**Caenorhabditis elegans DnaJ homolog subfamily C member 16 (dnj-8)**

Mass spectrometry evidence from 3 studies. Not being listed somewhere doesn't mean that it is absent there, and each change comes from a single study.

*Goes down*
  UV-B (60 mJ/cm2, 6 h) vs mock treatment — whole L1 larvae of Caenorhabditis elegans (wild type N2) — 2.3-fold (n=5)

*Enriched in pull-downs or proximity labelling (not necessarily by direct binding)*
  SUTU-7::TurboID pull-down vs rab-3 promoter TurboID control pull-down — streptavidin pull-downs from whole-worm lysates of Caenorhabditis elegans — 27-fold (n=3)
  SUTU-7::TurboID pull-down vs SEC-61.B TurboID control — streptavidin pull-downs of biotinylated proteins from whole L4/young adult Caenorhabditis elegans MP3 strain — 3.8-fold (n=3)
  SUTU-7::TurboID pull-down in maco-1 mutant vs SEC-61.B TurboID control — streptavidin pull-downs of biotinylated proteins from whole L4/young adult Caenorhabditis elegans MP3 strain — 3.9-fold (n=3)